## At4g33640, Costars family protein At4g33640, Arabidopsis thaliana

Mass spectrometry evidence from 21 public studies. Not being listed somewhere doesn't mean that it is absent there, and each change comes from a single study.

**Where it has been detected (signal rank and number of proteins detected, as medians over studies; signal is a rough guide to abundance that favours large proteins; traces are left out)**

seedling [no. 1400 of 4000 (9 studies, middle half 1000 to 1400)]
leaf [no. 1600 of 2900 (6 studies, 900 to 2200)]
leaf epidermis [no. 1900 of 3700 (1 study)]
whole plant [no. 2200 of 4900 (3 studies, 1700 to 3600)]
seed [no. 4100 of 7800 (1 study)]

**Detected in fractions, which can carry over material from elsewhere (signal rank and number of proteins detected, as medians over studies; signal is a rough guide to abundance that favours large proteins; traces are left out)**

hypocotyl, cytosol [no. 800 of 2900 (1 study)]

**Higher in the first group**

Arabidopsis thaliana Col-0 plants | carbon starvation vs control with carbon | 2× (n=4)
Arabidopsis thaliana plants | carbon starvation vs control with carbon, in atg5 knockout | 1.8× (n=4)

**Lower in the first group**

whole seedlings of Arabidopsis thaliana Col-0 grown 3 days in the dark | 24 h white light vs 0 h (etiolated) | 1.6× (n=3)
whole seedlings of Arabidopsis thaliana Col-0 grown 3 days in the dark | 48 h white light vs 0 h (etiolated) | 3.2× (n=3)
whole seedlings of Arabidopsis thaliana Col-0 grown 3 days in the dark | 72 h white light vs 0 h (etiolated) | 6.1× (n=3)
whole seedlings of Arabidopsis thaliana Col-0 grown 3 days in the dark | 96 h white light vs 0 h (etiolated) | 6.9× (n=3)